== At2g35040 MGS-like domain-containing protein in Arabidopsis thaliana [AT2G35040] ==

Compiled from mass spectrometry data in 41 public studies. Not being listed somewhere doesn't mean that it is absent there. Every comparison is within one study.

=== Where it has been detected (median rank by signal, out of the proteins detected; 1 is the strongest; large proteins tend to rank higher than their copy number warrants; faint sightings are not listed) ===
embryo	rank 460 of 1900 (1 study)
rosette	rank 600 of 2000 (2 studies, 560 to 630)
seedling	rank 950 of 4100 (12 studies, middle half 770 to 1200)
leaf	rank 770 of 2600 (11 studies, middle half 690 to 940)
whole plant	rank 1200 of 4600 (5 studies, 550 to 3000)
seed	rank 1900 of 7800 (1 study)
leaf epidermis (Arabidopsis thaliana with Fusarium graminearum)	rank 1400 of 3600 (1 study)
shoot	rank 1700 of 5000 (2 studies, 1500 to 1900)
seedling (Arabidopsis thaliana with Actinacidiphila cocklensis)	rank 1200 of 2400 (1 study)
leaf epidermis	rank 1500 of 3700 (1 study)
seedling (Arabidopsis thaliana with Actinacidiphila bryophytorum)	rank 1300 of 2400 (1 study)
mature pollen	rank 1700 of 3700 (1 study)
root	rank 2300 of 6600 (3 studies, 1800 to 4500)
dry seed	rank 2000 of 2800 (1 study)

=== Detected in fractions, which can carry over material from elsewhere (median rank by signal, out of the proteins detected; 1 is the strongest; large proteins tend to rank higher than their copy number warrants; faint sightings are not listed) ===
cell suspension culture, soluble fraction	rank 220 of 6000 (1 study)
hypocotyl, cytosol	rank 680 of 2900 (1 study)
seed, monosomes	rank 1800 of 6300 (1 study)

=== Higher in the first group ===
rosette leaves of hydroponically grown Arabidopsis thaliana Col-0 plants | simultaneous copper and iron deficiency vs control | 1.7× (n=4)
whole seedlings of Arabidopsis thaliana Col-0 grown 3 days in the dark | 72 h white light vs 0 h (etiolated) | 2.6× (n=3)
whole seedlings of Arabidopsis thaliana Col-0 grown 3 days in the dark | 96 h white light vs 0 h (etiolated) | 3.3× (n=3)
6-day-old Arabidopsis thaliana Col-0 seedlings | lincomycin vs untreated, in Col-0 | 1.7× (n=3)

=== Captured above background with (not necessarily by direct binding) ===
streptavidin pull-downs of biotinylated proteins from Arabidopsis thaliana seedlings | Turbo-FMT pull-down vs Turbo-YFP pull-down | quantified only in Turbo-FMT (n=3)